Nucleotide and cofactor changes in human MDA-MB-231 breast cancer cells after pulses of fluid shear stress (HILIC LC-MS)

Suspended MDA-MB-231 breast cancer cells were passed ten times through a syringe and needle to mimic the fluid shear stress of the circulation. They were snap-frozen immediately and compared with cells held in suspension without shear. The targeted LC-MS panel measures nucleotides, deoxynucleotides and redox cofactors, which report on energy use and oxidative stress.

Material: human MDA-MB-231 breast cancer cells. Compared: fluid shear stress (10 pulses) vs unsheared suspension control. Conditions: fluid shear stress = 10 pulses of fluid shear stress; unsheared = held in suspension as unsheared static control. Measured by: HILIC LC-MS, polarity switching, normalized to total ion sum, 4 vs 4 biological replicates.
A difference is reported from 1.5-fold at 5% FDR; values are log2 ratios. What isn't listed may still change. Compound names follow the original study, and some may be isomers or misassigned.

Of 41 compounds tested, 2 were higher and 5 lower in “fluid shear stress” than in “unsheared”.

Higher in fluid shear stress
Guanosine [+1.9, 4/4 agree]
Guanine [+1.8, 4/4 agree]

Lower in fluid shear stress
dATP [-2.2, 4/4 agree]
CTP [-1.6, 4/4 agree]
dTTP [-1.3, 4/4 agree]
GTP [-1.3, 4/4 agree]
dGTP [-1.1, 4/4 agree]

Several nucleoside triphosphates were lower after shear, including CTP, GTP, dATP, dTTP and dGTP. Guanosine and guanine rose, which fits nucleotide breakdown to nucleosides and bases under an acute energy demand. Because the cells were frozen right after the last pulse, these are very rapid shifts rather than adaptive changes.